# Protein CIP2A (KIAA1524), Homo sapiens

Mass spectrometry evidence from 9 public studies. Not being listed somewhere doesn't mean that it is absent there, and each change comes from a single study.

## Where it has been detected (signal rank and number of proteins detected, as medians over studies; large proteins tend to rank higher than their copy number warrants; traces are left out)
CHME3 cells | rank 540 of 3800 (1 study)
bone marrow mesenchymal stem cells | rank 820 of 7100 (1 study)
giant cell tumor of bone cells | rank 840 of 7000 (1 study)
osteoblasts | rank 1100 of 7100 (1 study)
osteosarcoma cells | rank 1100 of 7100 (1 study)
Hs 578T cells | rank 1700 of 5800 (1 study)
MDA-MB-468 cells | rank 2600 of 6700 (1 study)
T2 cells | rank 2200 of 4700 (1 study)
brain microvascular endothelial cells | rank 2800 of 4900 (1 study)
BT-20 cells | rank 3900 of 8100 (1 study)
ARPE-19 cells | rank 4600 of 8300 (1 study)
kidney tubular epithelial cells | rank 6100 of 9200 (1 study)

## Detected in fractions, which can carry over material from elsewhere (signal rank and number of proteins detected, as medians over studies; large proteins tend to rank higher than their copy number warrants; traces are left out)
Huh7 cells, cytoplasm | rank 610 of 5700 (1 study)
K562 cells, NP-40-soluble fraction | rank 1300 of 5400 (1 study)

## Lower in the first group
LPS (24 h) vs untreated — differentiated polarized monolayers of human ARPE-19 cells — 1.4× (n=3)
heat shock (3 h recovery) vs mock shock — NP-40-soluble proteins of human K562 cells — 1.4× (n=3)